gadX, HTH-type transcriptional regulator GadX in Escherichia coli [P37639]

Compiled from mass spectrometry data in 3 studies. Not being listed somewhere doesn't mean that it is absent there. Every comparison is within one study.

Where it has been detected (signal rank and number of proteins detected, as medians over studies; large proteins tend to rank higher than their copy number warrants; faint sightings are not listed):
• cultured cells | #1500 of 2800 (1 study)

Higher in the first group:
• exponential phase vs lag phase — Escherichia coli K-12 DH5α cells grown in M9LB medium — 1.8× (n=3)
• early stationary phase vs exponential phase — Escherichia coli K-12 DH5α cells grown in M9LB medium — 1.6× (n=3)

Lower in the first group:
• tolC ybjP double deletion vs wild type, stationary phase — Escherichia coli BW25113 cells grown in Mueller Hinton broth, stationary phase — 2× (n=3)